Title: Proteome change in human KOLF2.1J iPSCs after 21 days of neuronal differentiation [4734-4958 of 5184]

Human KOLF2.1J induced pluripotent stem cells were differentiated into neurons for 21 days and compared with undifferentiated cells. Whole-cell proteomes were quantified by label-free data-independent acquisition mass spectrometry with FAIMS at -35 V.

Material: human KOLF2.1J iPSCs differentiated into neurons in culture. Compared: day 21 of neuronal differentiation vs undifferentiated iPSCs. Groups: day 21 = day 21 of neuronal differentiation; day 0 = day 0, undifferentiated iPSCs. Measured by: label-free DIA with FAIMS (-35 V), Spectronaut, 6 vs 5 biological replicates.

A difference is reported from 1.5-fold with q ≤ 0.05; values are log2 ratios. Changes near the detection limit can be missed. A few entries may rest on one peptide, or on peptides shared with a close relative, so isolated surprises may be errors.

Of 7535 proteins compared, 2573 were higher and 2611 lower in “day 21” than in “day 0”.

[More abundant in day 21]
gene	accession	name	log2 ratio	replicates agreeing
FBXO16	G3V0Z8	F-box protein 16	+0.8	6/6
GOLT1B	Q9Y3E0	Vesicle transport protein GOT1B	+0.8	6/6
CAPZA1	P52907	F-actin-capping protein subunit alpha-1	+0.8	6/6
PRR11	Q96HE9	Proline-rich protein 11	+0.8	3/3
BDH1	Q02338	D-beta-hydroxybutyrate dehydrogenase, mitochondrial	+0.8	6/6
PNPLA4	P41247	Patatin-like phospholipase domain-containing protein 4	+0.8	6/6
FAM20B	O75063	Glycosaminoglycan xylosylkinase	+0.8	6/6
BCAT2	O15382	Branched-chain-amino-acid aminotransferase, mitochondrial	+0.8	6/6
HLCS	P50747	Biotin--protein ligase	+0.8	6/6
HS6ST2	Q96MM7	Heparan-sulfate 6-O-sulfotransferase 2	+0.8	5/6
MAOB	P27338	Amine oxidase [flavin-containing] B	+0.8	6/6
PCDHB5	Q9Y5E4	Protocadherin beta-5	+0.8	6/6
NKIRAS2	Q9NYR9	NF-kappa-B inhibitor-interacting Ras-like protein 2	+0.8	6/6
CRISPLD1	Q9H336	Cysteine-rich secretory protein LCCL domain-containing 1	+0.8	6/6
TARS3	A2RTX5	Threonine--tRNA ligase 2, cytoplasmic	+0.8	6/6
NDUFB10	O96000	NADH dehydrogenase [ubiquinone] 1 beta subcomplex subunit 10	+0.8	6/6
NIT2	Q9NQR4	Omega-amidase NIT2	+0.8	6/6
FNTB	P49356	Protein farnesyltransferase subunit beta	+0.8	6/6
ATP13A1	Q9HD20	Endoplasmic reticulum transmembrane helix translocase	+0.8	6/6
AP1B1	Q10567	AP-1 complex subunit beta-1	+0.7	6/6
PIP4K2A	P48426	Phosphatidylinositol 5-phosphate 4-kinase type-2 alpha	+0.7	6/6
CCM2	Q9BSQ5	Cerebral cavernous malformations 2 protein	+0.7	6/6
POLB	P06746	DNA polymerase beta	+0.7	6/6
ZNF618	Q5T7W0	Zinc finger protein 618	+0.7	6/6
MBD1	A0A0A0MS90	Methyl-CpG-binding domain protein 1	+0.7	6/6
UNK	Q9C0B0	RING finger protein unkempt homolog	+0.7	6/6
COX6B1	P14854	Cytochrome c oxidase subunit 6B1	+0.7	6/6
SOX11	P35716	Transcription factor SOX-11	+0.7	6/6
SPAG9	O60271	C-Jun-amino-terminal kinase-interacting protein 4	+0.7	6/6
LRATD2	Q96KN1	Protein LRATD2	+0.7	6/6
CHD9	Q3L8U1	Chromodomain-helicase-DNA-binding protein 9	+0.7	5/6
G6PD	P11413	Glucose-6-phosphate 1-dehydrogenase	+0.7	6/6
PDZD11	Q5EBL8	PDZ domain-containing protein 11	+0.7	6/6
HIBADH	P31937	3-hydroxyisobutyrate dehydrogenase, mitochondrial	+0.7	6/6
SCRN3	Q0VDG4	Secernin-3	+0.7	6/6
ADPRS	Q9NX46	ADP-ribosylhydrolase ARH3	+0.7	6/6
GSTP1	P09211	Glutathione S-transferase P	+0.7	6/6
SH3RF1	Q7Z6J0	E3 ubiquitin-protein ligase SH3RF1	+0.7	5/6
APLP2	Q06481	Amyloid beta precursor like protein 2	+0.7	6/6
DDT	P30046	D-dopachrome decarboxylase	+0.7	6/6
IMMT	Q16891	MICOS complex subunit MIC60	+0.7	6/6
TSG101	Q99816	Tumor susceptibility gene 101 protein	+0.7	6/6
DHRS1	Q96LJ7	Dehydrogenase/reductase SDR family member 1	+0.7	6/6
THY1	P04216	Thy-1 membrane glycoprotein	+0.7	6/6
HADHB	P55084	Trifunctional enzyme subunit beta, mitochondrial	+0.7	6/6
BAIAP2	I3L4C2	BAR/IMD domain-containing adapter protein 2	+0.7	6/6
PTGR1	Q14914	Prostaglandin reductase 1	+0.7	6/6
GABRB3	P28472	Gamma-aminobutyric acid receptor subunit beta-3	+0.7	6/6
KMT2A	A0A3B3ITT0	Lysine methyltransferase 2A	+0.7	6/6
GAS2L3	Q86XJ1	GAS2-like protein 3	+0.7	6/6
RALGPS2	Q86X27	Ras-specific guanine nucleotide-releasing factor RalGPS2	+0.7	6/6
KHDRBS3	O75525	KH domain-containing, RNA-binding, signal transduction-associated protein 3	+0.7	6/6
ATP5MK	Q96IX5	ATP synthase F(0) complex subunit k, mitochondrial	+0.7	6/6
SEC61G	P60059	Protein transport protein Sec61 subunit gamma	+0.7	6/6
LRP1	Q07954	Prolow-density lipoprotein receptor-related protein 1	+0.7	6/6
ITSN1	Q15811	Intersectin-1	+0.7	6/6
TECR	Q9NZ01	Very-long-chain enoyl-CoA reductase	+0.7	6/6
TCEA2	Q15560	Transcription elongation factor A protein 2	+0.7	6/6
ACTC1/ACTA1	P68032	Actin, alpha cardiac muscle 1	+0.7	6/6
SNX14	Q9Y5W7	Sorting nexin-14	+0.7	6/6
LRCH2	Q5VUJ6	Leucine-rich repeat and calponin homology domain-containing protein 2	+0.7	6/6
GLUD1	P00367	Glutamate dehydrogenase 1, mitochondrial	+0.7	6/6
APP	P05067	Amyloid-beta precursor protein	+0.7	6/6
ERAP1	Q9NZ08	Endoplasmic reticulum aminopeptidase 1	+0.7	6/6
FBXO45	P0C2W1	F-box/SPRY domain-containing protein 1	+0.7	4/5
MT-ND1	P03886	NADH-ubiquinone oxidoreductase chain 1	+0.7	4/4
VPS33B	Q9H267	Vacuolar protein sorting-associated protein 33B	+0.7	6/6
NEK1	Q96PY6	Serine/threonine-protein kinase Nek1	+0.7	6/6
NCOA1	Q15788	Nuclear receptor coactivator 1	+0.7	6/6
KIF3C	F8WAR6	Kinesin-like protein	+0.7	6/6
TMT1B	Q6UX53	Thiol S-methyltransferase TMT1B	+0.7	6/6
EXOC6	Q8TAG9	Exocyst complex component 6	+0.7	6/6
CNNM4	Q6P4Q7	Metal transporter CNNM4	+0.7	6/6
WDR82	Q6UXN9	WD repeat-containing protein 82	+0.7	6/6
FAM219B	Q5XKK7	Protein FAM219B	+0.7	6/6
NSFL1C	Q9UNZ2	NSFL1 cofactor p47	+0.7	6/6
LDHB	P07195	L-lactate dehydrogenase B chain	+0.7	5/6
NMNAT1	Q9HAN9	Nicotinamide/nicotinic acid mononucleotide adenylyltransferase 1	+0.7	6/6
BCKDHB	P21953	2-oxoisovalerate dehydrogenase subunit beta, mitochondrial	+0.7	6/6
NCKAP5L	Q9HCH0	Nck-associated protein 5-like	+0.7	6/6
DOCK6	Q96HP0	Dedicator of cytokinesis protein 6	+0.7	6/6
EFNB1	P98172	Ephrin-B1	+0.7	6/6
EXOC4	Q96A65	Exocyst complex component 4	+0.7	6/6
SCAMP1	O15126	Secretory carrier-associated membrane protein 1	+0.7	6/6
SURF1	Q15526	Surfeit locus protein 1	+0.7	6/6
SDHA	P31040	Succinate dehydrogenase [ubiquinone] flavoprotein subunit, mitochondrial	+0.7	6/6
SVBP	Q8N300	Small vasohibin-binding protein	+0.7	6/6
TMEM68	Q96MH6	DGAT1/2-independent enzyme synthesizing storage lipids	+0.7	6/6
PPP2R5C	Q13362	Serine/threonine-protein phosphatase 2A 56 kDa regulatory subunit gamma isoform	+0.7	6/6
COPS4	Q9BT78	COP9 signalosome complex subunit 4	+0.7	6/6
PSMD9	O00233	26S proteasome non-ATPase regulatory subunit 9	+0.7	6/6
DLG5	Q8TDM6	Disks large homolog 5	+0.7	6/6
VBP1	P61758	Prefoldin subunit 3	+0.7	6/6
RRAGC/RRAGD	Q9HB90	Ras-related GTP-binding protein C	+0.7	6/6
DICER1	Q9UPY3	Endoribonuclease Dicer	+0.7	6/6
PTPN23	Q9H3S7	Tyrosine-protein phosphatase non-receptor type 23	+0.7	6/6
KLHL26	Q53HC5	Kelch-like protein 26	+0.7	6/6
UBE3A	Q05086	Ubiquitin-protein ligase E3A	+0.7	6/6
TTC33	Q6PID6	Tetratricopeptide repeat protein 33	+0.7	6/6
PPP1R16B	Q96T49	Protein phosphatase 1 regulatory inhibitor subunit 16B	+0.7	5/5
A0A3B3ITR4	A0A3B3ITR4	Krev interaction trapped protein 1	+0.7	5/6
GRK6	P43250	G protein-coupled receptor kinase 6	+0.7	6/6
WIPI2	Q9Y4P8	WD repeat domain phosphoinositide-interacting protein 2	+0.7	6/6
MDH2	P40926	Malate dehydrogenase, mitochondrial	+0.7	6/6
ALDH6A1	Q02252	Methylmalonate-semialdehyde/malonate-semialdehyde dehydrogenase [acylating], mitochondrial	+0.7	6/6
CNKSR2	Q8WXI2	Connector enhancer of kinase suppressor of ras 2	+0.7	6/6
EIF2B4	Q9UI10	Translation initiation factor eIF2B subunit delta	+0.7	6/6
CSRNP2	Q9H175	Cysteine/serine-rich nuclear protein 2	+0.7	6/6
UBA6	A0AVT1	Ubiquitin-like modifier-activating enzyme 6	+0.7	6/6
ALDH7A1	P49419	Alpha-aminoadipic semialdehyde dehydrogenase	+0.7	6/6
ACTMAP	Q5BKX5	Actin maturation protease	+0.7	6/6
TBC1D17	Q9HA65	TBC1 domain family member 17	+0.7	6/6

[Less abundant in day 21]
gene name	protein id	protein	log2 ratio	replicates agreeing
ZBTB10	Q96DT7	Zinc finger and BTB domain-containing protein 10	-0.8	6/6
METTL15	A6NJ78	12S rRNA N(4)-cytidine methyltransferase METTL15	-0.8	6/6
WDFY1	Q8IWB7	WD repeat and FYVE domain-containing protein 1	-0.7	6/6
FRMD6	Q96NE9	FERM domain-containing protein 6	-0.7	2/2
MRPL3	P09001	Large ribosomal subunit protein uL3m	-0.7	6/6
MCC	P23508	Colorectal mutant cancer protein	-0.7	6/6
RIPOR2	Q9Y4F9	Rho family-interacting cell polarization regulator 2	-0.7	4/4
POLR3F	Q9H1D9	DNA-directed RNA polymerase III subunit RPC6	-0.7	6/6
GSPT2	Q8IYD1	Eukaryotic peptide chain release factor GTP-binding subunit ERF3B	-0.7	6/6
STK11IP	Q8N1F8	Serine/threonine-protein kinase 11-interacting protein	-0.7	6/6
DDX5	P17844	Probable ATP-dependent RNA helicase DDX5	-0.7	6/6
POLR2I	P36954	DNA-directed RNA polymerase II subunit RPB9	-0.7	6/6
DGKZ	Q13574	Diacylglycerol kinase zeta	-0.7	6/6
SMARCAD1	Q9H4L7	SWI/SNF-related matrix-associated actin-dependent regulator of chromatin subfamily A containing DEAD/H box 1	-0.7	6/6
DERA	Q9Y315	Deoxyribose-phosphate aldolase	-0.7	6/6
NAPRT	Q6XQN6	Nicotinate phosphoribosyltransferase	-0.7	6/6
SORD	Q00796	Sorbitol dehydrogenase	-0.7	6/6
PTCD2	Q8WV60	Pentatricopeptide repeat-containing protein 2, mitochondrial	-0.7	6/6
PIN4	Q9Y237	Peptidyl-prolyl cis-trans isomerase NIMA-interacting 4	-0.7	6/6
TXNDC17	Q9BRA2	Thioredoxin domain-containing protein 17	-0.7	6/6
GNPDA1	P46926	Glucosamine-6-phosphate deaminase 1	-0.7	6/6
WDR5	P61964	WD repeat-containing protein 5	-0.7	6/6
LUC7L3	O95232	Luc7-like protein 3	-0.7	6/6
USP19	E7ESU0	Ubiquitin carboxyl-terminal hydrolase 19	-0.7	6/6
NDUFAF7	Q7L592	Protein arginine methyltransferase NDUFAF7, mitochondrial	-0.7	6/6
CDC16	Q13042	Cell division cycle protein 16 homolog	-0.7	6/6
WIPF3	A6NGB9	WAS/WASL-interacting protein family member 3	-0.7	4/4
SMU1	Q2TAY7	WD40 repeat-containing protein SMU1	-0.7	6/6
MRPL47	Q9HD33	Large ribosomal subunit protein uL29m	-0.7	6/6
COG5	Q9UP83	Conserved oligomeric Golgi complex subunit 5	-0.7	6/6
AMBRA1	Q9C0C7	Activating molecule in BECN1-regulated autophagy protein 1	-0.7	4/4
SMCHD1	A6NHR9	Structural maintenance of chromosomes flexible hinge domain-containing protein 1	-0.7	6/6
SUB1	P53999	Activated RNA polymerase II transcriptional coactivator p15	-0.7	6/6
RCCD1	A6NED2	RCC1 domain-containing protein 1	-0.7	6/6
PRPF39	Q86UA1	Pre-mRNA-processing factor 39	-0.7	6/6
NEU1	Q99519	Sialidase-1	-0.7	6/6
MTA1	Q13330	Metastasis-associated protein MTA1	-0.7	6/6
LAMP1	P11279	Lysosome-associated membrane glycoprotein 1	-0.7	6/6
USP48	Q86UV5	Ubiquitin carboxyl-terminal hydrolase 48	-0.7	6/6
MCM3AP	O60318	Germinal-center associated nuclear protein	-0.7	6/6
PYCR3	Q53H96	Pyrroline-5-carboxylate reductase 3	-0.7	6/6
RINT1	Q6NUQ1	RAD50-interacting protein 1	-0.7	6/6
TRIM4	Q9C037	E3 ubiquitin-protein ligase TRIM4	-0.7	6/6
RABAC1	Q9UI14	Prenylated Rab acceptor protein 1	-0.7	6/6
OTUD7B	Q6GQQ9	OTU domain-containing protein 7B	-0.7	6/6
HS2ST1	Q7LGA3	Heparan sulfate 2-O-sulfotransferase 1	-0.7	6/6
WAC	Q9BTA9	WW domain-containing adapter protein with coiled-coil	-0.7	6/6
NADSYN1	Q6IA69	Glutamine-dependent NAD(+) synthetase	-0.7	5/6
PBX1	P40424	Pre-B-cell leukemia transcription factor 1	-0.7	6/6
PPIG	Q13427	Peptidyl-prolyl cis-trans isomerase G	-0.7	6/6
HDAC3	O15379	Histone deacetylase 3	-0.7	6/6
THTPA	Q9BU02	Thiamine-triphosphatase	-0.7	5/6
SNRPD3	P62318	Small nuclear ribonucleoprotein Sm D3	-0.7	6/6
MRPL27	Q9P0M9	Large ribosomal subunit protein bL27m	-0.7	6/6
SLC4A2	P04920	Anion exchange protein 2	-0.7	6/6
TUBG1	P23258	Tubulin gamma-1 chain	-0.7	6/6
MRGBP	Q9NV56	MRG/MORF4L-binding protein	-0.7	5/5
ZPR1	O75312	Zinc finger protein ZPR1	-0.7	6/6
PRDM10	E9PLV1	PR domain zinc finger protein 10	-0.7	6/6
BLOC1S3	Q6QNY0	Biogenesis of lysosome-related organelles complex 1 subunit 3	-0.7	5/5
TRIM33	Q9UPN9	E3 ubiquitin-protein ligase TRIM33	-0.7	6/6
DCP2	Q8IU60	m7GpppN-mRNA hydrolase	-0.7	6/6
OCIAD1	Q9NX40	OCIA domain-containing protein 1	-0.7	6/6
PET100	P0DJ07	Protein PET100 homolog, mitochondrial	-0.7	6/6
SRSF3	P84103	Serine/arginine-rich splicing factor 3	-0.7	6/6
NUP160	Q12769	Nuclear pore complex protein Nup160	-0.7	6/6
PEX3	P56589	Peroxisomal biogenesis factor 3	-0.7	5/6
UBE4A	Q14139	Ubiquitin conjugation factor E4 A	-0.7	6/6
CCDC71L	Q8N9Z2	Coiled-coil domain-containing protein 71L	-0.7	6/6
PRPF31	Q8WWY3	U4/U6 small nuclear ribonucleoprotein Prp31	-0.7	6/6
HMCES	Q96FZ2	Abasic site processing protein HMCES	-0.7	6/6
WDR73	Q6P4I2	Integrator complex assembly factor WDR73	-0.7	6/6
ASPH	Q12797	Aspartyl/asparaginyl beta-hydroxylase	-0.7	6/6
PGGT1B	P53609	Geranylgeranyl transferase type-1 subunit beta	-0.7	6/6
IARS1	P41252	Isoleucine--tRNA ligase, cytoplasmic	-0.7	6/6
PSMD5	Q16401	26S proteasome non-ATPase regulatory subunit 5	-0.7	6/6
U2SURP	O15042	U2 snRNP-associated SURP motif-containing protein	-0.7	6/6
RBM22	Q9NW64	Pre-mRNA-splicing factor RBM22	-0.7	6/6
SMARCE1	Q969G3	SWI/SNF-related matrix-associated actin-dependent regulator of chromatin subfamily E member 1	-0.7	6/6
NUP155	O75694	Nuclear pore complex protein Nup155	-0.7	6/6
VPS4B	O75351	Vacuolar protein sorting-associated protein 4B	-0.7	6/6
FIZ1	Q96SL8	Flt3-interacting zinc finger protein 1	-0.7	6/6
TPRKB	Q9Y3C4	EKC/KEOPS complex subunit TPRKB	-0.7	6/6
COPS7A	Q9UBW8	COP9 signalosome complex subunit 7a	-0.7	6/6
RBM39	Q14498	RNA-binding protein 39	-0.7	6/6
ANXA7	P20073	Annexin A7	-0.7	6/6
DDB1	Q16531	DNA damage-binding protein 1	-0.7	6/6
SNRNP40	Q96DI7	U5 small nuclear ribonucleoprotein 40 kDa protein	-0.7	6/6
ERMP1	Q7Z2K6	Endoplasmic reticulum metallopeptidase 1	-0.7	6/6
EARS2	Q5JPH6	Nondiscriminating glutamyl-tRNA synthetase EARS2, mitochondrial	-0.7	6/6
FCHSD1	Q86WN1	F-BAR and double SH3 domains protein 1	-0.7	6/6
VPS13D	Q5THJ4	Intermembrane lipid transfer protein VPS13D	-0.7	5/5
DRG2	P55039	Developmentally-regulated GTP-binding protein 2	-0.7	6/6
BZW2	Q9Y6E2	eIF5-mimic protein 1	-0.7	6/6
PCMTD2	Q9NV79	Protein-L-isoaspartate O-methyltransferase domain-containing protein 2	-0.7	6/6
EPRS1	P07814	Bifunctional glutamate/proline--tRNA ligase	-0.7	6/6
SPATS2	Q86XZ4	Spermatogenesis-associated serine-rich protein 2	-0.7	6/6
QRSL1	Q9H0R6	Glutamyl-tRNA(Gln) amidotransferase subunit A, mitochondrial	-0.7	6/6
MAGT1	Q9H0U3	Dolichyl-diphosphooligosaccharide--protein glycosyltransferase subunit MAGT1	-0.7	6/6
PSME4	Q14997	Proteasome activator complex subunit 4	-0.7	6/6
DHCR24	Q15392	Delta(24)-sterol reductase	-0.7	6/6
EIF2AK3	Q9NZJ5	Eukaryotic translation initiation factor 2-alpha kinase 3	-0.7	6/6
GTF3C3	Q9Y5Q9	General transcription factor 3C polypeptide 3	-0.7	6/6
HDGF	P51858	Hepatoma-derived growth factor	-0.7	6/6
PPP4C	P60510	Serine/threonine-protein phosphatase 4 catalytic subunit	-0.7	6/6
POFUT1	Q9H488	GDP-fucose protein O-fucosyltransferase 1	-0.7	6/6
ARID1A	O14497	AT-rich interactive domain-containing protein 1A	-0.7	6/6
PFKFB2	O60825	6-phosphofructo-2-kinase/fructose-2,6-bisphosphatase 2	-0.7	6/6
MEST	Q5EB52	Mesoderm-specific transcript homolog protein	-0.7	4/4
SETD1A	O15047	Histone-lysine N-methyltransferase SETD1A	-0.7	6/6
SMYD4	Q8IYR2	Protein-lysine N-methyltransferase SMYD4	-0.7	5/6
TKT	P29401	Transketolase	-0.7	6/6
BUB3	O43684	Mitotic checkpoint protein BUB3	-0.7	6/6